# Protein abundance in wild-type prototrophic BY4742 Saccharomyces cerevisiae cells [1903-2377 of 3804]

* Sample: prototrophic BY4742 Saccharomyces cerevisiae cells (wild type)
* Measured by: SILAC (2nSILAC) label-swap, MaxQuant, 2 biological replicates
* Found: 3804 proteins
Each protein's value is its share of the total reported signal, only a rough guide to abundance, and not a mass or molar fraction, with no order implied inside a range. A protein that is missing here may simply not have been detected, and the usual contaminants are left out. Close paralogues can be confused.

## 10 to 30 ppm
Aminodeoxychorismate lyase (ABZ2) [Q03266]; Acetyl-CoA hydrolase (ACH1) [P32316]; Probable oxidoreductase AIM17 (AIM17) [P23180]; Protein AIM2 (AIM2) [P39721]; Altered inheritance of mitochondria protein 3 (AIM3) [P38266]; Altered inheritance of mitochondria protein 41, mitochondrial (AIM41) [Q12032]; Aldehyde dehydrogenase [NAD(P)+] 1 (ALD2) [P47771]; Chitobiosyldiphosphodolichol beta-mannosyltransferase (ALG1) [P16661]; GDP-Man:Man(3)GlcNAc(2)-PP-Dol alpha-1,2-mannosyltransferase (ALG11) [P53954]; Magnesium transporter ALR1 (ALR1) [Q08269].
Arrestin-related trafficking adapter 3 (ALY2) [P47029]; AP-1 complex subunit mu-1-I (APM1) [Q00776]; Ornithine carbamoyltransferase (ARG3) [P05150]; Actin-like protein ARP8 (ARP8) [Q12386]; DASH complex subunit ASK1 (ASK1) [P35734]; Activator of SKN7 protein 10 (ASK10) [P48361]; Nucleoporin ASM4 (ASM4) [Q05166]; Protein AST1 (AST1) [P35183]; Ammonia transport outward protein 3 (ATO3) [Q12359]; ATP synthase subunit g, mitochondrial (ATP20) [Q12233].
Axial budding pattern protein 2 (AXL2) [P38928]; Valine amino-acid permease (BAP3) [P41815]; Box C/D snoRNA protein 1 (BCD1) [P38772]; GTPase-activating protein BEM3 (BEM3) [P32873]; Trafficking protein particle complex subunit BET3 (BET3) [P36149]; Geranylgeranyl transferase type-2 subunit alpha (BET4) [Q00618]; Protein BIM1 (BIM1) [P40013]; Biotin synthase, mitochondrial (BIO2) [P32451]; Kynureninase (BNA5) [Q05979]; Protein BNI4 (BNI4) [P53858].
BNI1-related protein 1 (BNR1) [P40450]; BEM1-interacting protein 1 (BOI1) [P38041]; BolA-like protein 2 (BOL2) [P53082]; Protein transport protein BOS1 (BOS1) [P25385]; Beige protein homolog 1 (BPH1) [P25356]; Biotin--protein ligase (BPL1) [P48445]; Bile pigment transporter 1 (BPT1) [P14772]; Transcription factor IIIB 70 kDa subunit (BRF1) [P29056]; Spindle assembly checkpoint protein BUB3 (BUB3) [P26449]; Pre-mRNA-splicing factor CWC26 (BUD13) [P46947].
18S rRNA (guanine(1575)-N(7))-methyltransferase (BUD23) [P25627]; Bud site selection protein 4 (BUD4) [P47136]; Bud site selection protein 6 (BUD6) [P41697]; Ubiquitin ligase-binding protein BUL2 (BUL2) [Q03758]; Protein BUR2 (BUR2) [Q05949]; Negative cofactor 2 complex subunit alpha (BUR6) [P40096]; Coenzyme A biosynthesis protein 3 (CAB3) [P36076]; Dephospho-CoA kinase CAB5 (CAB5) [Q03941]; CCR4-associated factor 16 (CAF16) [P43569]; Assembly factor CBP4 (CBP4) [P37267].
CCA tRNA nucleotidyltransferase, mitochondrial (CCA1) [P21269]; Cell division control protein 24 (CDC24) [P11433]; Ubiquitin-conjugating enzyme E2-34 kDa (CDC34) [P14682]; Cell division control protein 7 (CDC7) [P06243]; mRNA-capping enzyme subunit alpha (CEG1) [Q01159]; rRNA-processing protein CGR1 (CGR1) [P53188]; Cytosolic iron-sulfur protein assembly protein 1 (CIA1) [Q05583]; mRNA cleavage and polyadenylation factor CLP1 (CLP1) [Q08685]; COX assembly mitochondrial protein 2 (CMC2) [Q3E7A4]; Calcium/calmodulin-dependent protein kinase I (CMK1) [P27466].
Calcium/calmodulin-dependent protein kinase II (CMK2) [P22517]; Calcineurin subunit B (CNB1) [P25296]; Conserved oligomeric Golgi complex subunit 4 (COG4) [Q06096]; Conserved oligomeric Golgi complex subunit 7 (COG7) [P53195]; Ubiquinone biosynthesis O-methyltransferase, mitochondrial (COQ3) [P27680]; 2-methoxy-6-polyprenyl-1,4-benzoquinol methylase, mitochondrial (COQ5) [P49017]; Vacuolar zinc transporter COT1 (COT1) [P32798]; Cytochrome c oxidase subunit 12, mitochondrial (COX12) [Q01519]; Cytochrome c oxidase assembly protein COX14 (COX14) [P39103]; Heme A synthase COX15 (COX15) [P40086].
Cytochrome c oxidase subunit 5A, mitochondrial (COX5A) [P00424]; Lipid-anchored plasma membrane protein CPP1 (CPP1) [P38216]; Transcriptional regulator CRZ1 (CRZ1) [P53968]; Exosome complex component CSL4 (CSL4) [P53859]; Chromosome transmission fidelity protein 18 (CTF18) [P49956]; CTD kinase subunit alpha (CTK1) [Q03957]; Ataxin-10 homolog (CTR86) [P25355]; CUE domain-containing protein CUE4 (CUE4) [Q04201]; Copper metallothionein 1-2 (CUP1-2/CUP1-1) [P0CX81]; CDC48-associated ubiquitin-like/zinc finger protein 1 (CUZ1) [P53899].
DASH complex subunit DAD3 (DAD3) [P69850]; Dipeptidyl aminopeptidase B (DAP2) [P18962]; Serine/threonine-protein kinase DBF20 (DBF20) [P32328]; Broad-range acid phosphatase DET1 (DET1) [Q99288]; DER1-like family member protein 1 (DFM1) [Q12743]; Probable ATP-dependent RNA helicase DHR2 (DHR2) [P36009]; Mitochondrial dicarboxylate transporter (DIC1) [Q06143]; DOA4-independent degradation protein 4 (DID4) [P36108]; D-2-hydroxyglutarate--pyruvate transhydrogenase DLD2 (DLD2) [P46681]; E3 ubiquitin-protein ligase DMA2 (DMA2) [P53924].
DNA polymerase epsilon subunit D (DPB4) [Q04603]; DUB-associated factor 1 (DUF1) [Q99247]; Probable di- and tripeptidase DUG2 (DUG2) [P38149]; DNA damage response protein kinase DUN1 (DUN1) [P39009]; Dynein light chain 1, cytoplasmic (DYN2) [Q02647]; Shuttling pre-60S factor ECM1 (ECM1) [P39715]; Putative ATP-dependent RNA helicase ECM32 (ECM32) [P32644]; Elongator complex protein 6 (ELP6) [Q04868]; Lanosterol synthase ERG7 (ERG7) [P38604]; Protein ERP4 (ERP4) [Q12450].
Protein ERP5 (ERP5) [P38819]; Mitochondrial FAD-linked sulfhydryl oxidase ERV1 (ERV1) [P27882]; ER-derived vesicles protein ERV14 (ERV14) [P53173]; FAD-linked sulfhydryl oxidase ERV2 (ERV2) [Q12284]; Pre-rRNA-processing protein ESF2 (ESF2) [P53743]; 1-phosphatidylinositol 3-phosphate 5-kinase FAB1 (FAB1) [P34756]; Adenylate kinase isoenzyme 6 homolog FAP7 (FAP7) [Q12055]; rRNA-processing protein FCF1 (FCF1) [Q05498]; Ferulic acid decarboxylase 1 (FDC1) [Q03034]; Flavin carrier protein 2 (FLC2) [P39719].
Protein FMP27, mitochondrial (FMP27) [Q06179]; Protein FMP42 (FMP42) [Q04991]; Folic acid synthesis protein FOL1 (FOL1) [P53848]; Protein FYV8 (FYV8) [P46949]; GPI transamidase component GAA1 (GAA1) [P39012]; Glutamate decarboxylase (GAD1) [Q04792]; SNF1 protein kinase subunit beta-3 (GAL83) [Q04739]; Glutathione-specific gamma-glutamylcyclotransferase (GCG1) [P32656]; Glycerophosphocholine phosphodiesterase GDE1 (GDE1) [Q02979]; NAD-specific glutamate dehydrogenase (GDH2) [P33327].
GLC7-interacting protein 4 (GIP4) [P39732]; Protein GIR2 (GIR2) [Q03768]; mRNA export factor GLE1 (GLE1) [Q12315]; Glycogenin-2 (GLG2) [P47011]; Glucose N-acetyltransferase 1 (GNT1) [Q12096]; Glyoxylate reductase 1 (GOR1) [P53839]; Glycerol-3-phosphate O-acyltransferase 2 (GPT2) [P36148]; Monothiol glutaredoxin-4 (GRX4) [P32642]; Monothiol glutaredoxin-7 (GRX7) [P38068]; Glucosidase 2 subunit beta (GTB1) [Q04924].
Probable GTPase-activating protein GYL1 (GYL1) [Q04322]; GTPase-activating protein GYP5 (GYP5) [Q12344]; Histone acetyltransferase type B catalytic subunit (HAT1) [Q12341]; Protoporphyrinogen oxidase (HEM14) [P40012]; Fatty aldehyde dehydrogenase HFD1 (HFD1) [Q04458]; Histidine permease (HIP1) [P06775]; Histone transcription regulator 3 (HIR3) [P47171]; Protein HLJ1 (HLJ1) [P48353]; 3-hydroxy-3-methylglutaryl-coenzyme A reductase 2 (HMG2) [P12684]; Histone deacetylase HOS3 (HOS3) [Q02959].
D-amino-acid N-acetyltransferase HPA3 (HPA3) [P39979]; RING-box protein HRT1 (HRT1) [Q08273]; Isoamyl acetate-hydrolyzing esterase (IAH1) [P41734]; Ino eighty subunit 1 (IES1) [P43579]; Ino eighty subunit 2 (IES2) [P40154]; Ino eighty subunit 4 (IES4) [Q08561]; U3 small nucleolar ribonucleoprotein protein IMP3 (IMP3) [P32899]; Polyphosphatidylinositol phosphatase INP52 (INP52) [P50942]; ISWI one complex protein 3 (IOC3) [P43596]; ISWI one complex protein 4 (IOC4) [Q04213].
Pre-rRNA-processing protein IPI1 (IPI1) [P38803]; Cohesin subunit SCC3 (IRR1) [P40541]; IMP-specific 5'-nucleotidase 1 (ISN1) [Q99312]; Iron sulfur cluster assembly protein 1, mitochondrial (ISU1) [Q03020]; Imitation switch two complex protein 1 (ITC1) [P53125]; Protein IVY1 (IVY1) [Q04934]; J protein JJJ2 (JJJ2) [P46997]; Protein JSN1 (JSN1) [P47135]; tRNA N6-adenosine threonylcarbamoyltransferase (KAE1) [P36132]; Importin beta-like protein KAP122 (KAP122) [P32767].
Inositol hexakisphosphate kinase 1 (KCS1) [Q12494]; Pheromone-processing carboxypeptidase KEX1 (KEX1) [P09620]; Serine/threonine-protein kinase KIC1 (KIC1) [P38692]; Target of rapamycin complex 1 subunit KOG1 (KOG1) [P38873]; Killer toxin-resistance protein 5 (KRE5) [P22023]; Mannosyltransferase KTR6 (KTR6) [P54070]; AP-1 accessory protein LAA1 (LAA1) [P39526]; Proline-rich protein LAS17 (LAS17) [Q12446]; Long chronological lifespan protein 2 (LCL2) [Q08045]; Protein LDB19 (LDB19) [Q12502].
Lipid droplet organization protein LDO45 (LDO45) [P40218]; Transcriptional regulatory protein LGE1 (LGE1) [Q02796]; Ceramide synthase subunit LIP1 (LIP1) [Q03579]; Lipoyl synthase, mitochondrial (LIP5) [P32875]; Exportin-T (LOS1) [P33418]; Exosome complex protein LRP1 (LRP1) [P38801]; LSM1-LSM7 complex subunit LSM1 (LSM1) [P47017]; Target of rapamycin complex subunit LST8 (LST8) [P41318]; Spindle assembly checkpoint component MAD1 (MAD1) [P40957]; DNA replication licensing factor MCM7 (MCM7) [P38132].
Methylthioribulose-1-phosphate dehydratase (MDE1) [P47095]; ATP-dependent permease MDL2, mitochondrial (MDL2) [P33311]; GTPase-activating protein GYP2 (MDR1) [P53258]; Negative regulator of sporulation MDS3 (MDS3) [P53094]; Protein MEH1 (MEH1) [Q02205]; THO complex subunit MFT1 (MFT1) [P33441]; Transcriptional regulator MIT1 (MIT1) [P40002]; Aspartic proteinase MKC7 (MKC7) [P53379]; Myosin light chain 2 (MLC2) [Q06580]; Protein MLF3 (MLF3) [P32047].
Manganese resistance protein MNR2 (MNR2) [P35724]; Nuclear import protein MOG1 (MOG1) [P47123]; Transcriptional activator/repressor MOT3 (MOT3) [P54785]; Mediator of replication checkpoint protein 1 (MRC1) [P25588]; Small ribosomal subunit protein mS27 (MRP13) [P12686]; Large ribosomal subunit protein uL23m (MRP20) [P32387]; Small ribosomal subunit protein uS2m (MRP4) [P32902]; Small ribosomal subunit protein bS1m (MRP51) [Q02950]; Large ribosomal subunit protein uL1m (MRPL1) [Q04599]; Large ribosomal subunit protein uL10m (MRPL11) [P36521].
Large ribosomal subunit protein mL50 (MRPL13) [Q02204]; Large ribosomal subunit protein mL58 (MRPL20) [P22354]; Large ribosomal subunit protein mL44 (MRPL3) [P36516]; Large ribosomal subunit protein uL24m (MRPL40) [P36534]; Large ribosomal subunit protein bL17m (MRPL8) [P22353]; Small ribosomal subunit protein mS45 (MRPS35) [P53292]; Small ribosomal subunit protein uS8m (MRPS8) [Q03799]; Small ribosomal subunit protein uS9m (MRPS9) [P38120]; Zinc finger protein MSN2 (MSN2) [P33748]; Protein MSO1 (MSO1) [P53604].
Protein MSS51, mitochondrial (MSS51) [P32335]; Methylenetetrahydrofolate dehydrogenase [NAD(+)] (MTD1) [Q02046]; Sorting nexin MVP1 (MVP1) [P40959]; Peptide methionine sulfoxide reductase 2 (MXR2) [P25566]; Cytosolic Fe-S cluster assembly factor NAR1 (NAR1) [P23503]; Putative N-terminal acetyltransferase 2 (NAT2) [P37293]; N-alpha-acetyltransferase NAT5 (NAT5) [Q08689]; NAP1-binding protein 2 (NBP2) [Q12163]; Cytosolic Fe-S cluster assembly factor NBP35 (NBP35) [P52920]; Cytoplasmic tRNA 2-thiolation protein 2 (NCS2) [P53923].
Cytoplasmic tRNA 2-thiolation protein 1 (NCS6) [P53088]; Negative growth regulatory protein NGR1 (NGR1) [P32831]; Non-histone protein 10 (NHP10) [Q03435]; Inner kinetochore subunit NKP1 (NKP1) [Q12493]; ATP-dependent (S)-NAD(P)H-hydrate dehydratase (NNR2) [P36059]; Ribosome biogenesis protein 15 (NOP15) [P53927]; Ribosome biogenesis protein NOP53 (NOP53) [Q12080]; Protein NRD1 (NRD1) [P53617]; Nicotinamide riboside kinase (NRK1) [P53915]; Putative RNA-binding protein involved in heterochromatin assembly (NRP1) [P32770].
NuA3 HAT complex component NTO1 (NTO1) [Q12311]; Nucleoporin NUP49/NSP49 (NUP49) [Q02199]; Nucleoporin NUP84 (NUP84) [P52891]; Vacuolar v-SNARE NYV1 (NYV1) [Q12255]; Putative tyrosine-protein phosphatase OCA1 (OCA1) [P50946]; Mitochondrial outer membrane protein OM45 (OM45) [P16547]; Transcriptional repressor OPI1 (OPI1) [P21957]; Phosphatidyl-N-methylethanolamine N-methyltransferase (OPI3) [P05375]; Oxysterol-binding protein homolog 3 (OSH3) [P38713]; OTU domain-containing protein 2 (OTU2) [P38747].
Mitochondrial inner membrane protein OXA1 (OXA1) [P39952]; Mitochondrial import inner membrane translocase subunit TIM14 (PAM18) [Q07914]; PAN2-PAN3 deadenylation complex subunit PAN3 (PAN3) [P36102]; Pantoate--beta-alanine ligase (PAN6) [P40459]; Uncharacterized oxidoreductase YNL181W (PBR1) [P53878]; EKC/KEOPS complex subunit PCC1 (PCC1) [Q3E833]; PHO85 cyclin-6 (PCL6) [P40038]; Choline-phosphate cytidylyltransferase (PCT1) [P13259]; Mitochondrial protein PET191 (PET191) [Q02772]; Peroxisomal ATPase PEX6 (PEX6) [P33760].
Low-affinity phosphate transporter PHO90 (PHO90) [P39535]; Cell wall mannoprotein PIR1 (PIR1) [Q03178]; V-type ATPase assembly factor PKR1 (PKR1) [Q03880]; DNA polymerase alpha subunit B (POL12) [P38121]; DNA polymerase delta catalytic subunit (POL3) [P15436]; Ribonucleases P/MRP protein subunit POP1 (POP1) [P41812]; Poly(A) ribonuclease POP2 (POP2) [P39008]; Phosphoribomutase (PRM15) [Q03262]; Pre-mRNA-splicing factor ATP-dependent RNA helicase PRP16 (PRP16) [P15938]; Pre-mRNA-processing ATP-dependent RNA helicase PRP5 (PRP5) [P21372].
Pre-mRNA-splicing factor 6 (PRP6) [P19735]; Serine/threonine-protein kinase PRR1 (PRR1) [P28708]; Serine/threonine-protein kinase PSK2 (PSK2) [Q08217]; Protein PSP1 (PSP1) [P50896]; Protein phosphatase 2C homolog 1 (PTC1) [P35182]; Membrane protein PTM1 (PTM1) [P32857]; Proline dehydrogenase, mitochondrial (PUT1) [P09368]; Pyruvate kinase 2 (PYK2) [P52489]; DNA repair protein RAD50 (RAD50) [P12753]; Decapping nuclease RAI1 (RAI1) [P53063].
RNA-binding suppressor of PAS kinase protein 1 (RBS1) [Q05672]; 25S rRNA (cytosine(2278)-C(5))-methyltransferase (RCM1) [P53972]; Partitioning protein REP1 (REP1) [P03871]; Protein RER1 (RER1) [P25560]; Oligoribonuclease, mitochondrial (REX2) [P54964]; Replication factor C subunit 5 (RFC5) [P38251]; Rho-type GTPase-activating protein 2 (RGA2) [Q06407]; Regulator of the glycerol channel 1 (RGC1) [Q06108]; GTP cyclohydrolase-2 (RIB1) [P38066]; Telomere length regulator protein RIF1 (RIF1) [P29539].
Ribosomal lysine N-methyltransferase 1 (RKM1) [Q08961]; Ribosomal lysine N-methyltransferase 4 (RKM4) [Q12504]; RNA-binding protein RMD9, mitochondrial (RMD9) [P53140]; mRNA 3'-end-processing protein RNA14 (RNA14) [P25298]; mRNA 3'-end-processing protein RNA15 (RNA15) [P25299]; RNA exonuclease 1 (RNH70) [P53331]; Ribonuclease 3 (RNT1) [Q02555]; Glucosidase 2 subunit alpha (ROT2) [P38138]; DNA-directed RNA polymerase I subunit RPA14 (RPA14) [P50106]; DNA-directed RNA polymerase II subunit RPB7 (RPB7) [P34087].
DNA-directed RNA polymerase III subunit RPC7 (RPC31) [P17890]; DNA-directed RNA polymerase III subunit RPC6 (RPC34) [P32910]; DNA-directed RNA polymerase III subunit RPC5 (RPC37) [P36121]; Ribosome biogenesis protein RPF2 (RPF2) [P36160]; Ribosome quality control complex subunit 1 (RQC1) [Q05468]; Ribosomal RNA-processing protein 17 (RRP17) [Q04031]; Exosome complex component RRP46 (RRP46) [P53256]; Chromatin structure-remodeling complex subunit RSC9 (RSC9) [Q03124]; Pre-mRNA-splicing factor RSE1 (RSE1) [Q04693]; Small ribosomal subunit protein uS19m (RSM19) [P53733].
Small ribosomal subunit protein mS29 (RSM23) [Q01163]; Small ribosomal subunit protein mS46 (RSM28) [Q03430]; Small ribosomal subunit protein uS7m (RSM7) [P47150]; Histone chaperone RTT106 (RTT106) [P40161]; Regulator of Ty1 transposition protein 107 (RTT107) [P38850]; Sorting assembly machinery 37 kDa subunit (SAM37) [P50110]; Sorting assembly machinery 50 kDa subunit (SAM50) [P53969]; SIT4-associating protein SAP155 (SAP155) [P43612]; Protein SBE22 (SBE22) [P38814]; Probable family 17 glucosidase SCW11 (SCW11) [P53189].
Succinate dehydrogenase [ubiquinone] iron-sulfur subunit, mitochondrial (SDH2) [P21801]; Protein SDS24 (SDS24) [P38314]; Suppressor of disruption of TFIIS (SDT1) [P53078]; SEH-associated protein 4 (SEA4) [P38164]; Protein transport protein SEC1 (SEC1) [P30619]; Signal peptidase complex catalytic subunit SEC11 (SEC11) [P15367]; Exocyst complex component SEC5 (SEC5) [P89102]; Exocyst complex component SEC8 (SEC8) [P32855]; Protein transport protein SEC9 (SEC9) [P40357]; Putative guanine nucleotide-exchange factor SED4 (SED4) [P25365].
Integral membrane protein SED5 (SED5) [Q01590]; Eisosome protein SEG2 (SEG2) [P34250]; tRNA-splicing endonuclease subunit SEN2 (SEN2) [P16658]; Histone-lysine N-methyltransferase, H3 lysine-4 specific (SET1) [P38827]; Histone-lysine N-methyltransferase, H3 lysine-36 specific (SET2) [P46995]; SET domain-containing protein 3 (SET3) [P36124]; Protein SHQ1 (SHQ1) [P40486]; Nucleotide exchange factor SIL1 (SIL1) [Q08199]; Regulatory protein SIR4 (SIR4) [P11978]; Suppressor of lethality of KEX2 GAS1 double null mutant protein 1 (SKG1) [P36169].
RQC trigger complex helicase SLH1 (SLH1) [P53327]; Protein SLM4 (SLM4) [P38247]; Uncharacterized protein SLP1 (SLP1) [Q12232]; Mitogen-activated protein kinase SLT2/MPK1 (SLT2) [Q00772]; Ribosome biogenesis protein SLX9 (SLX9) [P53251]; Small nuclear ribonucleoprotein-associated protein B (SMB1) [P40018]; Small nuclear ribonucleoprotein Sm D2 (SMD2) [Q06217]; Iron transporter SMF3 (SMF3) [Q12078]; tRNA-dihydrouridine(20) synthase [NAD(P)+] (SMM1) [P53720]; Pre-mRNA-splicing factor SNU114 (SNU114) [P36048].
66 kDa U4/U6.U5 small nuclear ribonucleoprotein component (SNU66) [Q12420]; U1 small nuclear ribonucleoprotein component SNU71 (SNU71) [P53207]; Protein SOP4 (SOP4) [P39543]; ATP-dependent rRNA helicase SPB4 (SPB4) [P25808]; Transcription elongation factor SPT4 (SPT4) [P32914]; SAGA complex subunit SPT7 (SPT7) [P35177]; Signal recognition particle subunit SRP21 (SRP21) [P32342]; L-threo-3-hydroxyaspartate ammonia-lyase (SRY1) [P36007]; Heat shock protein SSA3 (SSA3) [P09435]; Ribosome biogenesis protein SSF2 (SSF2) [Q12153].
Iron-sulfur cluster biogenesis chaperone, mitochondrial (SSQ1) [Q05931]; Protein STB3 (STB3) [Q12427]; Guanine nucleotide-binding protein subunit gamma (STE18) [P18852]; ATPase-stabilizing factor 15 kDa protein (STF2) [P16965]; Cystathionine gamma-synthase (STR2) [P47164]; Protein STU1 (STU1) [P38198]; Transcription initiation factor IIB (SUA7) [P29055]; Invertase 2 (SUC2) [P00724]; Protein SVP26 (SVP26) [P38869]; COMPASS component SWD2 (SWD2) [P36104].
Regulatory protein SWI4 (SWI4) [P25302]; Regulatory protein SWI6 (SWI6) [P09959]; Transcription initiation factor TFIID subunit 1 (TAF1) [P46677]; SAGA complex/transcription factor TFIID complex subunit TAF9 (TAF9) [Q05027]; TPR repeat-containing protein associated with Hsp90 (TAH1) [P25638]; Cell morphogenesis protein PAG1 (TAO3) [P40468]; Type 2A phosphatase-associated protein 42 (TAP42) [Q04372]; Protein TBF1 (TBF1) [Q02457]; Target of rapamycin complex 1 subunit TCO89 (TCO89) [Q08921]; Serine/threonine-protein kinase TDA1 (TDA1) [Q03533].
Probable ATP-dependent kinase TDA10 (TDA10) [P42938]; Protein TEM1 (TEM1) [P38987]; Transcription initiation factor IIE subunit alpha (TFA1) [P36100]; General transcription and DNA repair factor IIH subunit TFB2 (TFB2) [Q02939]; Transcription initiation factor IIF subunit beta (TFG2) [P41896]; Protein TMA23 (TMA23) [Q03525]; Trans-aconitate 3-methyltransferase (TMT1) [P32643]; Transcription initiation factor IIA subunit 2 (TOA2) [P32774]; Transcriptional regulatory protein TOD6 (TOD6) [P34219]; Topoisomerase 1-associated factor 1 (TOF1) [P53840].
Serine/threonine-protein kinase TOR2 (TOR2) [P32600]; Polyamine transporter 1 (TPO1) [Q07824]; tRNA (guanine(10)-N(2))-methyltransferase (TRM11) [Q12463]; tRNA (cytidine(32)/guanosine(34)-2'-O)-methyltransferase (TRM7) [P38238]; Trafficking protein particle complex II-specific subunit 120 (TRS120) [Q04183]; 3-ketodihydrosphingosine reductase TSC10 (TSC10) [P38342]; Pre-rRNA-processing protein TSR2 (TSR2) [Q06672]; Golgi apparatus membrane protein TVP18 (TVP18) [Q04767]; Transposon Ty1-LR3 Gag-Pol polyprotein (TY1B-LR3) [P0C2I6]; tRNA wybutosine-synthesizing protein 3 (TYW3) [P53177].
SUMO-conjugating enzyme UBC9 (UBC9) [P50623]; UBX domain-containing protein 5 (UBX5) [Q06682]; Succinate-semialdehyde dehydrogenase [NADP(+)] (UGA2) [P38067]; Transcriptional regulatory protein UME6 (UME6) [P39001]; Protein UPS2, mitochondrial (UPS2) [P35200]; U1 SNP1-associating protein 1 (USA1) [Q03714]; U6 snRNA phosphodiesterase 1 (USB1) [Q12208]; NAD(+) kinase (UTR1) [P21373]; Vacuole morphology and inheritance protein 14 (VAC14) [Q06708]; Vacuolar morphogenesis protein 7 (VAM7) [P32912].
Mannan polymerase I complex VAN1 subunit (VAN1) [P23642]; GID complex subunit 1 (VID30) [P53076]; tRNA endonuclease VMS1 (VMS1) [Q04311]; Low affinity vacuolar monovalent cation/H(+) antiporter (VNX1) [P42839]; Vacuolar protein sorting-associated protein 17 (VPS17) [P32913]; Vacuolar protein sorting-associated protein 27 (VPS27) [P40343]; Vacuolar protein sorting-associated protein 35 (VPS35) [P34110]; Vacuolar protein sorting-associated protein 5 (VPS5) [Q92331]; Vacuolar protein sorting-associated protein VTA1 (VTA1) [Q06263]; Vacuolar transporter chaperone complex subunit 1 (VTC1) [P40046].
Vacuole transporter chaperone complex subunit 5 (VTC5) [P38966]; Cell wall integrity and stress response component 2 (WSC2) [P53832]; DnaJ protein homolog XDJ1 (XDJ1) [P39102]; Xanthine phosphoribosyltransferase 1 (XPT1) [P47165]; Dual specificity protein kinase YAK1 (YAK1) [P14680]; UPF0642 protein YBL028C (YBL028C) [P38202]; Deoxyribonuclease Tat-D (YBL055C) [P34220]; YAP1-binding protein 1 (YBP1) [P38315]; Probable thioesterase YBR096W (YBR096W) [P38256]; UPF0303 protein YBR137W (YBR137W) [P38276].
Casein kinase I homolog 3 (YCK3) [P39962]; Uncharacterized ABC transporter ATP-binding protein YDR061W (YDR061W) [Q12298]; 4-hydroxy-4-methyl-2-oxoglutarate aldolase (YER010C) [P40011]; Uncharacterized protein YER034W (YER034W) [P40022]; Frataxin homolog, mitochondrial (YFH1) [Q07540]; 5'-deoxynucleotidase YGK1 (YGK1) [P53144]; Putative uncharacterized oxidoreductase YGL039W (YGL039W) [P53183]; Uncharacterized protein YGR017W (YGR017W) [P53210]; Uncharacterized protein YGR237C (YGR237C) [P50089]; Putative uncharacterized protein YHR045W (YHR045W) [P38775].
Uncharacterized protein YHR097C (YHR097C) [P38809]; Protein YIP4 (YIP4) [P53093]; Uncharacterized oxidoreductase YIR035C (YIR035C) [P40579]; Uncharacterized protein YJL133C-A (YJL133C-A) [Q3E7A3]; Probable intramembrane protease YKL100C (YKL100C) [P34248]; LETM1 domain-containing protein YLH47, mitochondrial (YLH47) [Q06493]; KH domain-containing protein YLL032C (YLL032C) [Q07834]; Acyl-protein thioesterase 1 (YLR118C) [Q12354]; Uncharacterized protein YLR177W (YLR177W) [Q06251]; Uncharacterized SVF1-like protein YLR225C (YLR225C) [Q05948].
Uncharacterized protein YLR363W-A (YLR363W-A) [Q3E747]; Carrier protein YMC2, mitochondrial (YMC2) [P38087]; Mitochondrial escape protein 2 (YME2) [P32843]; Uncharacterized protein YML079W (YML079W) [Q03629]; Large ribosomal subunit protein uL4m (YML6) [P51998]; Uncharacterized protein YMR085W (YMR085W) [P0CF18]; Uncharacterized protein YMR196W (YMR196W) [Q04336]; Alpha-ketoglutarate dehydrogenase subunit 4, mitochondrial (YMR31) [P19955]; Uncharacterized protein YOR020W-A (YOR020W-A) [Q3E824]; Protein OS-9 homolog (YOS9) [Q99220].
Serine/threonine-protein kinase YPK2/YKR2 (YPK2) [P18961]; Uncharacterized protein YPL245W (YPL245W) [Q12179]; Cargo-transport protein YPP1 (YPP1) [P46951]; Dilute domain-containing protein YPR089W (YPR089W) [O13585]; Putative pyridoxal reductase (YPR127W) [Q06494]; GTP-binding protein YPT10 (YPT10) [P38146]; GTP-binding protein YPT32/YPT11 (YPT32) [P51996]; Protein YRO2 (YRO2) [P38079]; Endoribonuclease YSH1 (YSH1) [Q06224]; Calcium channel YVC1 (YVC1) [Q12324].

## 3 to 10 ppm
Chromatin modification-related protein EAF1 (EAF1) [Q06337]; rRNA-processing protein FCF2 (FCF2) [Q12035]; Mitochondrial fission 1 protein (FIS1) [P40515]; Glycerol uptake/efflux facilitator protein (FPS1) [P23900]; Guanine nucleotide-binding protein alpha-2 subunit (GPA2) [P10823]; Phospholipid:diacylglycerol acyltransferase (LRO1) [P40345]; Methylenetetrahydrofolate reductase 1 (MET12) [P46151]; M-phase phosphoprotein 6 homolog (MPP6) [P53725]; Protein NSG1 (NSG1) [P38837]; Ribosome assembly protein 3 (RSA3) [Q05942]; Restriction of telomere capping protein 5 (RTC5) [Q12108]; Triacylglycerol lipase 4 (TGL4) [P36165]; U3 small nucleolar RNA-associated protein 11 (UTP11) [P34247]; Uncharacterized protein YER152C (YER152C) [P10356].
Uncharacterized protein YMR124W (YMR124W) [P39523].